== Asparagine synthetase [glutamine-hydrolyzing] 1 (Os03g0291500), Oryza sativa [Q10MX3] ==

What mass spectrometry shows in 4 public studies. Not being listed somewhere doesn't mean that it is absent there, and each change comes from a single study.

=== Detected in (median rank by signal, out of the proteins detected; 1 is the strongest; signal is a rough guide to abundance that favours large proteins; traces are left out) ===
- leaf (Oryza sativa with Magnaporthe oryzae); rank 430 of 2300 (1 study)
- shoot (Oryza sativa with Rhizoctonia solani); rank 1200 of 4300 (1 study)
- leaf; rank 1700 of 7500 (3 studies, 1200 to 4000)
- shoot; rank 1500 of 4300 (1 study)
- seed; rank 3600 of 6000 (1 study)

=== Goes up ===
- 150 mM NaCl (12 h) vs untreated [leaves of two-week-old hydroponically grown rice plants]: 4.7x (n=3)

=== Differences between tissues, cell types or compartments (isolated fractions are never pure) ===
- seed vs leaf [Oryza sativa]: 5x lower (n=3)